**Proteins co-purifying with the GOPC-ROS1 fusion kinase in immortalized human astrocytes**

ROS1 is a receptor tyrosine kinase. In some gliomas its kinase domain is fused to the Golgi-associated protein GOPC, yielding a constitutively active oncogenic kinase. The fusion was expressed in immortalized normal human astrocytes and affinity-purified, and the co-purifying proteins were compared with purifications from empty-vector cells.

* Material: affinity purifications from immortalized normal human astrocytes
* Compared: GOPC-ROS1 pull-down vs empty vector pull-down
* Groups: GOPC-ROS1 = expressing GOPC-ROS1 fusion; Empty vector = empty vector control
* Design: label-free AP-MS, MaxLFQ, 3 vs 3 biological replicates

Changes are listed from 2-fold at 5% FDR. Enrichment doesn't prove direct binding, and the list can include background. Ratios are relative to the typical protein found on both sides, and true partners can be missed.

Of 471 proteins tested, 5 were enriched.

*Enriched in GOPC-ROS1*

| Symbol | Accession | Protein | Fold change | Replicates agreeing |
| --- | --- | --- | --- | --- |
| RBKS | Q9H477 | Ribokinase | 3.6x | 2/2 |
| RPL22L1 | Q6P5R6 | Ribosomal protein eL22-like | 3.5x | 3/3 |
| HMGB3 | O15347 | High mobility group protein B3 | 2.4x | 3/3 |
| PTPN11 | Q06124 | Tyrosine-protein phosphatase non-receptor type 11 | 2.1x | 3/3 |

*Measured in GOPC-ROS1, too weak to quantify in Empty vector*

| Symbol | Accession | Name | Replicates detected |
| --- | --- | --- | --- |
| ROS1 | P08922 | Proto-oncogene tyrosine-protein kinase ROS | 3/3 |

A handful of proteins are enriched. Among them is the tyrosine phosphatase SHP2 (PTPN11), a known binder of phosphorylated ROS1 that relays signals to the RAS–MAPK pathway.